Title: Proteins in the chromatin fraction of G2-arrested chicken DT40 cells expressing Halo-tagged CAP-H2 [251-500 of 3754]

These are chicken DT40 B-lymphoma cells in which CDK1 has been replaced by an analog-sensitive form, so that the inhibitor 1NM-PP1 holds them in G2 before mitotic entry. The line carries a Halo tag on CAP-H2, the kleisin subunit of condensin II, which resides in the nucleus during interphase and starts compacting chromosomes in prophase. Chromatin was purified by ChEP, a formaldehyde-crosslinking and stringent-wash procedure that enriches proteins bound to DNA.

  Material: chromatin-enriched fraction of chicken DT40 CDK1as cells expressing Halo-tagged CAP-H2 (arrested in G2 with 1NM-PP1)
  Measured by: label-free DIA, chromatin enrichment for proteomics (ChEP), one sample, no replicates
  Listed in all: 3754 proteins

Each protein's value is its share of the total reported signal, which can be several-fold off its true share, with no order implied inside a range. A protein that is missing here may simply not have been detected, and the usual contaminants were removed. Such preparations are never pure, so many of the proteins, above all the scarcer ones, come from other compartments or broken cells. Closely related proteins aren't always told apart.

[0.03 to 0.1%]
  A0A8V0YVZ5, Histone H2A
  A0A8V0ZTG3, Death domain-containing protein
  ACTL6A, Actin like 6A [A0A8V0YYJ9]
  ANP32B, Acidic leucine-rich nuclear phosphoprotein 32 family member B [Q5ZMN0]
  API5, Apoptosis inhibitor 5 [Q5ZMW3]
  ATRX, DNA helicase [A0A8V0YT68]
  BMS1, BMS1, ribosome biosis factor [A0A8V0YGR9]
  BOP1, Ribosome biogenesis protein BOP1 [A0A8V0XXH1]
  BRIX1, Ribosome biogenesis protein BRX1 homolog [F1NSS7]
  BTAF1, B-TFIID TATA-box binding protein associated factor 1 [A0A1D5P1T4]
  BUB3, Mitotic checkpoint protein BUB3 [A0A1L1RRQ2]
  C12orf45, Uncharacterized protein [A0A8V0YE88]
  CCT8, T-complex protein 1 subunit theta [A0A8V0YCQ1]
  CDK13, Cyclin dependent kinase 13 [A0A8V0Z3K4]
  CTR9, CTR9 homolog, Paf1/RNA polymerase II complex component [A0A8V0ZFS8]
  DDX18, ATP-dependent RNA helicase [A0A8V0ZNU6]
  DNAJC8, DnaJ heat shock protein family (Hsp40) member C8 [F1ND15]
  DNAJC9, DnaJ heat shock protein family (Hsp40) member C9 [E1C8S9]
  DNMT1, DNA (cytosine-5)-methyltransferase [A0A8V0XH87]
  EBNA1BP2, EBNA1 binding protein 2 [A0A8V0ZNT5]
  ECT2, Epithelial cell transforming 2 [A0A8V0Z6H0]
  ELAVL1, ELAV-like protein [A0A8V1AJ77]
  FAM208B, Transcription activation suppressor family member 2 [A0A8V0XW89]
  HAT1, Histone acetyltransferase type B catalytic subunit [F1P5A3]
  HELLS, Helicase, lymphoid specific [A0A8V0ZLT5]
  HSPA9, Stress-70 protein, mitochondrial [Q5ZM98]
  HSPD1, 60 kDa heat shock protein, mitochondrial [Q5ZL72]
  IKZF3, IKAROS family zinc finger 3 [A0A8V1A5V2]
  KPNA2, Importin subunit alpha [A0A1L1RX89]
  KRR1, KRR1 small subunit processome component [A0A8V0YBI4]
  LDHB, L-lactate dehydrogenase B chain [P00337]
  LIG1, DNA ligase 1 [A0A8V0XK84]
  LOC121108097, RNA helicase [A0A8V0ZPM1]
  LOC423693, RNA helicase [A0A8V0ZTR5]
  MAGOH, Protein mago nashi homolog [P50594]
  MBD3, Methyl-CpG binding domain protein 3 [A0A8V1AFX7]
  MBNL1, Muscleblind like splicing regulator 1 [A3F956]
  MSH2, DNA mismatch repair protein [A0A8V0Z2L4]
  MTA2, Metastasis associated 1 family member 2 [A0A8V0XCH4]
  MYEF2, Myelin expression factor 2 [A0A8V0Z5S9]
  NAMPTP1, Nicotinamide phosphoribosyltransferase [A0A8V0Y502]
  NUP205, Nucleoporin 205 [E1BV83]
  NUP214, Nucleoporin 214 [A0A8V1AHN3]
  NUP50, Nucleoporin 50 [A0A8V0YFU8]
  NUP98, Nuclear pore complex protein Nup98-Nup96 [A0A8V0XI70]
  OGFOD1, Prolyl 3-hydroxylase OGFOD1 [F1NBM0]
  P08287, Histone H1.11L
  PDCD11, Programmed cell death 11 [A0A8V0ZNQ3]
  PDS5A, PDS5 cohesin associated factor A [F1NIQ3]
  PDS5B, PDS5 cohesin associated factor B [A0A8V0XT87]
  PES1, Pescadillo homolog [A0A8V0X2P8]
  PLK1, Serine/threonine-protein kinase PLK [F1NCX7]
  PLRG1, Pleiotropic regulator 1 [A0A1L1RM96]
  POLA1, DNA polymerase [A0A8V0X4G3]
  PSIP1, Lens epithelium-derived growth factor [Q5XXA9]
  RACK1, Small ribosomal subunit protein RACK1 [P63247]
  RBM12, RNA binding motif protein 12 [A0A1D5PFX6]
  RBM27, RNA binding motif protein 27 [F1NM59]
  RBM3, Cold-inducible RNA-binding protein [A0A8V1AH21]
  RPL4, Ribosomal protein L4 [A0A8V0Z4U8]
  RPS11, Ribosomal protein S11 [A0A8V0X317]
  RPS20, Small ribosomal subunit protein uS10 [F1NH93]
  RPS3A, Small ribosomal subunit protein eS1 [A0A8V0XXX0]
  RSL1D1, Ribosomal L1 domain containing 1 [A0A8V0ZD69]
  SKIV2L2, Ski2 like RNA helicase 2 [A0A8V0YUC5]
  SMC3, Structural maintenance of chromosomes protein [A0A8V0ZD52]
  SNRPA1, Small nuclear ribonucleoprotein A' [F1NAC8]
  SNRPD1, Small nuclear ribonucleoprotein Sm D1 [A0A8V0Z2U4]
  SNRPD3, Small nuclear ribonucleoprotein Sm D3 [A0A8V1A0R9]
  SSB, Sjogren syndrome antigen B [A0A8V0ZTE2]
  SUPT5H, Transcription elongation factor SPT5 [Q5ZI08]
  TARDBP, TAR DNA-binding protein 43 [Q5ZLN5]
  TCEA1, Transcription elongation factor [A0A8V0XD38]
  TCP1, T-complex protein 1 subunit alpha [Q5ZMG9]
  TNPO1, Transportin 1 [A0A8V0YCW3]
  U2SURP, U2 snRNP associated SURP domain containing [A0A8V0YTU7]
  UBA52, Ubiquitin-ribosomal protein eL40 fusion protein [A0A8V1ACS0]
  UBE2U, Ubiquitin-conjugating enzyme E2 C [A0A8V0Z0F1]
  UBR5, Ubiquitin protein ligase E3 component n-recognin 5 [A0A8V0YDJ7]
  USP5, Ubiquitin carboxyl-terminal hydrolase [A0A8V0ZUX9]
  UTP20, UTP20 small subunit processome component [A0A8V0YC22]
  UTP25, U3 small nucleolar RNA-associated protein 25 homolog [Q5ZLG3]
  WBP11, WW domain-binding protein 11 [E1BSG7]
  ZC3H14, Zinc finger CCCH domain-containing protein 14 [A0A8V0Z443]
  ZC3H18, Zinc finger CCCH-type containing 18 [A0A8V0XY26]
  ZNF207, Zinc finger protein 207 [A0A8V1AJG1]

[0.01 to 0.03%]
  A0A8V0Z6I0, RRM domain-containing protein
  AACS, Acetoacetyl-CoA synthetase [Q5ZLG0]
  ACLY, ATP-citrate synthase [A0A1D5PSE5]
  ANLN, Anillin actin binding protein [A0A8V0YR64]
  ANP32E, Acidic leucine-rich nuclear phosphoprotein 32 family member E [Q5F4A3]
  AURKB, Aurora kinase [A0A8V0YCY4]
  BAZ1B, Bromodomain adjacent to zinc finger domain 1B [A0A8V1AMK9]
  BAZ2A, Bromodomain adjacent to zinc finger domain 2A [A0A8V1A3T5]
  BCOR, BCL6 corepressor [A0A8V0XGB3]
  BLNK, B-cell linker protein [Q9YGC1]
  BRD4, Bromodomain-containing protein 4 [A0A8V0XER3]
  BYSL, Bystin like [A0A8V1A650]
  CAD, CAD protein [A0A8V0Y085]
  CBX3, Chromobox 3 [A0A8V0XDL0]
  CCDC137, Uncharacterized protein [A0A8V1AMG0]
  CCT6, T-complex protein 1 subunit zeta [Q5ZJ54]
  CDC40, Cell division cycle 40 [F1NQ45]
  CDCA7, Cell division cycle associated 7 [A0A8V0ZM27]
  CDK1, Cyclin-dependent kinase 1 [P13863]
  CDK2, Cyclin-dependent kinase 2 [A0A8V1A1Y7]
  cdk6, Cyclin dependent kinase 6 [Q90771]
  CEBPZ, CCAAT/enhancer binding protein zeta [A0A1D5PEJ1]
  CHD9, DNA helicase [A0A8V0ZM70]
  CHERP, Calcium homeostasis endoplasmic reticulum protein [A0A8V1AEL1]
  CHRAC1, Transcription factor CBF/NF-Y/archaeal histone domain-containing protein [A0A8V0XVG9]
  CNBP, CCHC-type zinc finger nucleic acid binding protein [A0A8V1AB65]
  COIL, Coilin [A0A8V1APB5]
  CSNK2A1, Casein kinase II subunit alpha [P21868]
  CTCF, Transcriptional repressor CTCF [Q08705]
  CTNNBL1, Catenin beta like 1 [A0A8V0YTB7]
  DDX1, ATP-dependent RNA helicase [A0A8V0XI26]
  DDX3X, RNA helicase [A0A8V0XGV3]
  DHX38, RNA helicase [Q5ZLE8]
  DIDO1, Death inducer-obliterator 1 [A0A8V0ZVZ7]
  DNAJB1, DnaJ heat shock protein family (Hsp40) member B1 [A0A3Q2UAA1]
  DUS3L, tRNA-dihydrouridine(47) synthase [A0A8V1A9N7]
  DUT, Deoxyuridine 5'-triphosphate nucleotidohydrolase [A0A1L1RUW7]
  EHMT1, Euchromatic histone lysine methyltransferase 1 [A0A3Q2U3H4]
  EIF2S1, Eukaryotic translation initiation factor 2 subunit 1 [Q5ZLX2]
  EP400, E1A binding protein p400 [A0A8V0ZHD2]
  ESF1, ESF1 nucleolar pre-rRNA processing protein homolog [A0A8V0Z8K8]
  FAM179B, Pre-mRNA processing factor 39 [A0A3Q2U6Y4]
  FIP1L1, Pre-mRNA 3'-end-processing factor FIP1 [A0A8V0YQ64]
  FTSJ3, pre-rRNA 2'-O-ribose RNA methyltransferase FTSJ3 [Q5ZKM1]
  FUBP3, Far upstream element binding protein 3 [A0A3Q2TU83]
  GDI1, Rab GDP dissociation inhibitor [A0A8V0XWE1]
  GLYR1, Cytokine-like nuclear factor N-PAC [Q5ZLS7]
  GTF2H1, Ral transcription factor IIH subunit 1 [A0A8V1A588]
  HDGFRP2, Hepatoma-derived growth factor-related protein 2 [A0A8V1A7X4]
  HEATR1, HEAT repeat-containing protein 1 [A0A8V0Y8Z0]
  HMGN1, High mobility group nucleosome binding domain 1 [A0A8V0YDY2]
  HNRNPD, Heteroous nuclear ribonucleoprotein D [A0A8V0XIC8]
  HPF1, Histone PARylation factor 1 [A0A8V0Y6A5]
  HSPA4L, Heat shock protein family A (Hsp70) member 4 like [F1NC26]
  IMP3, IMP U3 small nucleolar ribonucleoprotein 3 [A0A3Q2U8J0]
  INCENP, Inner centromere protein [P53352]
  INO80, Chromatin-remodeling ATPase INO80 [A0A8V0ZPN6]
  INTS2, Integrator complex subunit 2 [Q5ZKU4]
  KIF2C, Kinesin-like protein [A0A8V1A6A1]
  LEMD2, LEM domain nuclear envelope protein 2 [A0A8V1AFN1]
  LOC107049485, G protein nucleolar 3 like [A0A8V0X039]
  LOC107056305, DNA-directed RNA polymerase [A0A8V0X8E6]
  LUC7L2, LUC7 like 2, pre-mRNA splicing factor [Q5ZLW7]
  LUC7L3, LUC7 like 3 pre-mRNA splicing factor [A0A1D5P7P5]
  LYAR, Ly1 antibody reactive [A0A8V0Y4W0]
  LYPLA2, palmitoyl-protein hydrolase [A0A8V0YRM3]
  MCMBP, Mini-chromosome maintenance complex-binding protein [A0A8V0XFA1]
  MFAP1, Microfibrillar associated protein 1 [R4GGG5]
  MORC1, MORC family CW-type zinc finger 2 [A0A8V0ZMR2]
  MRTO4, Ribosome assembly factor mrt4 [A0A8V0ZDN7]
  MTA1, Metastasis associated 1 [A0A8V0YIL2]
  NASP, Nuclear autoantigenic sperm protein [A0A8V1A5R8]
  NCOR1, Nuclear receptor corepressor 1 [A0A8V1AKD2]
  NCOR2, Nuclear receptor corepressor 2 [A0A8V1A155]
  NKRF, NFKB repressing factor [A0A8V0YHW5]
  NME1, Nucleoside diphosphate kinase [A0A8V1AL38]
  NOC2L, Nucleolar complex protein 2 homolog [A0A8V0YTE9]
  NOP14, NOP14 nucleolar protein [A0A8V0Z2J9]
  NUDT16L1, Tudor-interacting repair regulator protein [Q9IAY5]
  NUMA1, Nuclear mitotic apparatus protein 1 [A0A8V0XFM5]
  NUP107, Nuclear pore complex protein [A0A8V0YN32]
  NUP133, Nucleoporin 133 [A0A8V0Y4X5]
  NUP155, Nucleoporin 155 [F1NPS0]
  NUP85, Nuclear pore complex protein Nup85 [A0A8V1ALR7]
  NUP88, Nucleoporin 88 [A0A8V1AL56]
  OLA1, Obg-like ATPase 1 [Q5ZM25]
  OTUB1, ubiquitinyl hydrolase 1 [A0A8V0X5G9]
  PGAM1, Phosphoglycerate mutase 1 [Q5ZLN1]
  PHF5A, PHD finger protein 5A [E1BV20]
  POLD2, DNA polymerase delta subunit 2 [A0A8V0Z2P7]
  POLD3, DNA polymerase delta subunit 3 [A0A8V0X3P8]
  POLR2B, DNA-directed RNA polymerase subunit beta [A0A8V0XJR3]
  PPIL1, Peptidyl-prolyl cis-trans isomerase [A0A1D5PW44]
  PRIM1, DNA primase [A0A8V1A9G5]
  PRIM2, DNA primase large subunit [A0A8V0X537]
  PRKDC, DNA-dependent protein kinase catalytic subunit [Q8QGX4]
  PRPF38A, Pre-mRNA-splicing factor 38A [E1C6A8]
  PRPF4B, Serine/threonine-protein kinase PRP4 homolog [A0A8V0Y457]
  PSME3, Proteasome activator complex subunit 3 [Q5F3J5]
  PTGES3, Prostaglandin E synthase 3 [A0A8V1A6B9]
  PUS7, Pseudouridine synthase 7 [A0A8V0Y5Y2]
  RAD54B, RAD54 homolog B (S. cerevisiae) [A0A8V0YGV1]
  RBBP6, RB binding protein 6, ubiquitin ligase [A0A8V0YVP3]
  RBM26, RNA binding motif protein 26 [A0A1D5NWP6]
  RBM33, RNA binding motif protein 33 [A0A8V1A2D8]
  RBM6, RNA binding motif protein 6 [A0A1D5PAD2]
  RFC1, Replication factor C subunit 1 [A0A8V0YSN6]
  RFC2, Replication factor C subunit 2 [P53033]
  RFC4, Replication factor C subunit 4 [A0A1L1RUB9]
  RFC5, Replication factor C subunit 5 [A0A8V0X773]
  RIF1, Telomere-associated protein RIF1 [E1C2U2]
  RNF20, E3 ubiquitin protein ligase [A0A8V0XPM8]
  RNPS1, RNA binding protein with serine rich domain 1 [E1BV45]
  RPA1, Replication protein A 70 kDa DNA-binding subunit [Q5ZJJ2]
  RPL10, Large ribosomal subunit protein uL16 [Q08200]
  RPL11, Large ribosomal subunit protein uL5 [A0A8V0YJU2]
  RPL13, Large ribosomal subunit protein eL13 [P41125]
  RPL23, Large ribosomal subunit protein uL14 [A0A8V0ZNU5]
  RPL27A, Large ribosomal subunit protein uL15 [A0A8V0ZL98]
  RPL3, Large ribosomal subunit protein uL3 [A0A8V0YG86]
  RPL30, Large ribosomal subunit protein eL30 [P67883]
  RPL5, Large ribosomal subunit protein uL18 [P22451]
  RPL7, Large ribosomal subunit protein uL30 [Q5ZJ56]
  RPRD2, Regulation of nuclear pre-mRNA domain containing 2 [A0A8V1ADY4]
  RPS23, Small ribosomal subunit protein uS12 [A0A8V0XPN5]
  RPS3, DNA-(apurinic or apyrimidinic site) lyase [F1NPA9]
  RPS8, 40S ribosomal protein S8 [A0A8V1A8R2]
  RRP12, Ribosomal RNA processing 12 homolog [A0A8V0Z8M3]
  SAFB2, SAFB1 factor [A0A8V1AD39]
  SART3, Spliceosome associated factor 3, U4/U6 recycling protein [A0A8V0ZQW6]
  SDAD1, Protein SDA1 [A0A8V0XLN0]
  SF3B6, Splicing factor 3b subunit 6 [A0A8V0Y6V5]
  SLC37A4, Small ribosomal subunit protein eS25 [A0A8V1A7V4]
  SMARCA4, SWI/SNF related, matrix associated, actin dependent regulator of chromatin, subfamily a, member 4 [A0A8V0XY92]
  SMARCB1, SWI/SNF-related matrix-associated actin-dependent regulator of chromatin subfamily B member 1 [Q5ZK40]
  SMARCE1, SWI/SNF related, matrix associated, actin dependent regulator of chromatin, subfamily e, member 1 [A0A8V0ZQR1]
  SMCHD1, Structural maintenance of chromosomes flexible hinge domain containing 1 [A0A8V0X257]
  SNRNP40, Small nuclear ribonucleoprotein U5 subunit 40 [A0A8V0YPF8]
  SNRPE, Small nuclear ribonucleoprotein E [P62303]
  SNRPGP15, Small nuclear ribonucleoprotein G [E1C8V9]
  SRBD1, S1 RNA binding domain 1 [A0A8V0YZG8]
  SRSF11, Serine and arginine rich splicing factor 11 [A0A8V1A1H3]
  SRSF7L, Serine and arginine rich splicing factor 7 like [A0A8V0YT84]
  SUPT6H, Transcription elongation factor spt6 [A0A8V1AIS5]
  SURF2, Surfeit 2 [A0A8V1AFQ7]
  SUV39H2, Histone-lysine N-methyltransferase SUV39H2 [Q5F3W5]
  TIAL1, RRM domain-containing protein [A0A8V0X982]
  TIMELESS, Timeless circadian regulator [A0A8V1A1A3]
  TOP2B, DNA topoisomerase 2 [A0A8V0XD34]
  TRIM33, Tripartite motif containing 33 [F1P5H8]
  UBTF, Upstream binding transcription factor [A0A8V1A889]
  UHRF1, E3 ubiquitin-protein ligase UHRF [A0A8V1AJ28]
  WDHD1, WD repeat and HMG-box DNA binding protein 1 [A0A1D5PDL4]
  WDR12, Ribosome biogenesis protein WDR12 [A0A8V0ZWS6]
  WDR3, WD repeat domain 3 [A0A8V0ZP70]
  WDR5B, WD repeat domain 5B [A0A8V1AFW6]
  WIZ, C2H2-type domain-containing protein [A0A8V0XKD4]
  WTAP, Pre-mRNA-splicing regulator WTAP [A0A8V0XHC1]
  XPO5, Exportin 5 [F1NBL6]
  XRN2, 5'-3' exoribonuclease 2 [Q5ZIP4]
  ZC3H13, Zinc finger CCCH-type containing 13 [A0A8V0XEC8]
  ZMYND8, Zinc finger MYND-type containing 8 [A0A8V1A2C7]
  ZNF687, Zinc finger protein 687 [A0A8V1ALB3]
  ZNF706, Zinc finger protein 706 [Q5ZMM5]